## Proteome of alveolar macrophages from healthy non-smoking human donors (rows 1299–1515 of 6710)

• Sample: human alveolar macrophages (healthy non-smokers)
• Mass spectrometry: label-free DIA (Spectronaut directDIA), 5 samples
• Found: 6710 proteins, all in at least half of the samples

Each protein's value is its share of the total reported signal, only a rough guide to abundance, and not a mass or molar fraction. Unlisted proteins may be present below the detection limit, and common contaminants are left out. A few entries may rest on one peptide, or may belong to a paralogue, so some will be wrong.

ARRB1: 74 ppm; SNX27: 74 ppm; DTX3L: 74 ppm; APIP: 74 ppm; AIMP1: 74 ppm; NUP155: 74 ppm; GARS1: 74 ppm; PSMD4: 73 ppm; NDUFA13: 73 ppm; GLA: 73 ppm; NDUFS7: 73 ppm; RDH11: 73 ppm; SAR1A: 73 ppm; VPS4B: 73 ppm; XRN2: 73 ppm; CCDC88A: 73 ppm; EIF2S2: 73 ppm; ARF6: 73 ppm; RAB31: 73 ppm; SNRPE: 73 ppm; LPCAT3: 73 ppm; ALG13: 73 ppm; ASCC3: 73 ppm.
IDUA: 73 ppm; MCCC2: 72 ppm; ARFGEF1: 72 ppm; SGPL1: 72 ppm; KRT7: 72 ppm; OS9: 72 ppm; MUC5B: 72 ppm; MPO: 72 ppm; SMARCC2: 72 ppm; RRAGA: 72 ppm; CAPN7: 72 ppm; HEBP1: 72 ppm; CNP: 72 ppm; FCGR2A: 72 ppm; CSK: 71 ppm; NCBP1: 71 ppm; GLOD4: 71 ppm; PECR: 71 ppm; HPCAL1: 71 ppm; STMN1: 71 ppm; ACE: 71 ppm; TUBB2A: 71 ppm; GBP2: 71 ppm.
RMDN1: 71 ppm; VAMP7: 71 ppm; CNPY3: 71 ppm; GNAS: 71 ppm; DERL1: 71 ppm; PPP2CA: 71 ppm; UBE2L3: 71 ppm; GBA1: 70 ppm; ATP5MK: 70 ppm; SEC61B: 70 ppm; TM9SF4: 70 ppm; SLC11A1: 70 ppm; FECH: 70 ppm; RSU1: 70 ppm; SP100: 70 ppm; RHOT2: 70 ppm; PLGRKT: 70 ppm; LPXN: 70 ppm; RENBP: 70 ppm; SIRPA: 70 ppm; IFIT1: 70 ppm; ALG2: 70 ppm; PDPR: 70 ppm.
EXOC7: 69 ppm; SPR: 69 ppm; SWAP70: 69 ppm; DDX23: 69 ppm; THBS1: 69 ppm; STX8: 69 ppm; ELAVL1: 69 ppm; EIF3H: 69 ppm; CSRP1: 69 ppm; EPB41L3: 69 ppm; PTBP3: 69 ppm; TIMM44: 69 ppm; WAS: 69 ppm; NUP98: 68 ppm; PLBD2: 68 ppm; ESYT2: 68 ppm; PTGES3: 68 ppm; MCEMP1: 68 ppm; GBF1: 68 ppm; ARHGEF2: 68 ppm; MYO6: 68 ppm; ALDH6A1: 68 ppm; EPB41L1: 68 ppm.
FARSA: 68 ppm; NOP2: 67 ppm; PDXK: 67 ppm; U2AF1: 67 ppm; SRRT: 67 ppm; IST1: 67 ppm; AP3M1: 67 ppm; DKC1: 67 ppm; MTX1: 67 ppm; MGAT1: 67 ppm; SRPRA: 67 ppm; ARHGAP25: 66 ppm; NLRX1: 66 ppm; SPG11: 66 ppm; CLPB: 66 ppm; IPO7: 66 ppm; DSTN: 66 ppm; SRSF6: 66 ppm; SOAT1: 66 ppm; SAMD9L: 66 ppm; PSMD8: 66 ppm; GRIPAP1: 66 ppm; SAFB2: 66 ppm.
OTULINL: 66 ppm; SRP72: 65 ppm; SARS2: 65 ppm; OSBPL11: 65 ppm; ISOC2: 65 ppm; APOL2: 65 ppm; SARS1: 65 ppm; HNRNPA0: 65 ppm; ETF1: 65 ppm; RCC1: 65 ppm; SRSF2: 65 ppm; PUF60: 65 ppm; TOP1: 65 ppm; EIF2A: 65 ppm; CNPY2: 65 ppm; TRMT10C: 65 ppm; TFG: 65 ppm; PMPCB: 65 ppm; DEFA1/DEFA3: 64 ppm; PAFAH1B2: 64 ppm; NARS2: 64 ppm; TLR8: 64 ppm; P0DOX8 (Immunoglobulin lambda-1 light chain): 64 ppm.
NUDT21: 64 ppm; NDUFA8: 64 ppm; FIS1: 63 ppm; MAN2B2: 63 ppm; NAGLU: 63 ppm; UQCRQ: 63 ppm; UQCRH: 63 ppm; HARS1: 63 ppm; PLEK: 63 ppm; DNAJC5: 63 ppm; MTX2: 63 ppm; EPS15L1: 63 ppm; RSL1D1: 63 ppm; CNN2: 63 ppm; PIGR: 63 ppm; RAB32: 63 ppm; RCC2: 63 ppm; ADH5: 63 ppm; NDUFA10: 63 ppm; FDFT1: 63 ppm; AHCYL2: 63 ppm; DIABLO: 63 ppm; AGA: 63 ppm.
EIF3M: 63 ppm; TIMM50: 62 ppm; FAF2: 62 ppm; SNRPA: 62 ppm; SAR1B: 62 ppm; OASL: 62 ppm; MANF: 62 ppm; BRD4: 62 ppm; ITGA5: 62 ppm; ECPAS: 62 ppm; UBE2N: 62 ppm; FKBP1A: 62 ppm; PGRMC2: 62 ppm; SRP68: 62 ppm; CMPK2: 62 ppm; FAU: 62 ppm; CNOT1: 62 ppm; MPDU1: 62 ppm; RANGAP1: 61 ppm; EPB41L2: 61 ppm; ME3: 61 ppm; HCFC1: 61 ppm; OPA3: 61 ppm.
MMUT: 61 ppm; TOLLIP: 61 ppm; PI4KA: 61 ppm; TRIM21: 61 ppm; CLPTM1: 61 ppm; RAB8A: 61 ppm; DDX41: 61 ppm; DHCR24: 61 ppm; ABR: 61 ppm; CROCC: 61 ppm; SNRPA1: 61 ppm; TSFM: 61 ppm; ADH7: 61 ppm; MPV17: 61 ppm; PSMB10: 60 ppm; SNU13: 60 ppm; DDX42: 60 ppm; NMT1: 60 ppm; STX11: 60 ppm; EXOC1: 60 ppm; CDS2: 60 ppm; MFN2: 60 ppm; TBC1D2: 60 ppm.
GALNT2: 60 ppm; CUL2: 60 ppm; DOCK10: 60 ppm; PLD1: 60 ppm; MAGT1: 60 ppm; NAGA: 60 ppm; MLYCD: 59 ppm; SERPINH1: 59 ppm; QDPR: 59 ppm; RETSAT: 59 ppm.